Fbxo21 F-box protein 21 in Rattus norvegicus

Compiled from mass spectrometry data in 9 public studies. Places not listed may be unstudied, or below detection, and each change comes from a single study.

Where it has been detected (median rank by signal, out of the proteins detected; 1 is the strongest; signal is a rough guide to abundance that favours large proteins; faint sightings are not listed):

testis	no. 3000 of 5600 (1 study)
INS-1E cells	no. 4100 of 10000 (1 study)
primitive heart tube	no. 3800 of 7100 (1 study)
heart primordium	no. 3900 of 7200 (1 study)
brain	no. 3900 of 6100 (2 studies, 2700 to 5100)
neurointermediate lobe of pituitary	no. 4200 of 7000 (1 study)
hippocampus	no. 5000 of 8500 (2 studies)
heart	no. 4700 of 6700 (1 study)

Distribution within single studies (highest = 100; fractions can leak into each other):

fractions of INS-1E cells: cytoplasm 100, whole 49, nucleus 31, membranes 25

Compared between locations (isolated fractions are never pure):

Rattus norvegicus INS-1E cells; cytoplasm vs total lysate: 1.6× higher (n=3)
Rattus norvegicus INS-1E cells; membrane fraction vs total lysate: 2.4× lower (n=3)
Rattus norvegicus INS-1E cells; nucleus vs total lysate: 1.6× lower (n=3)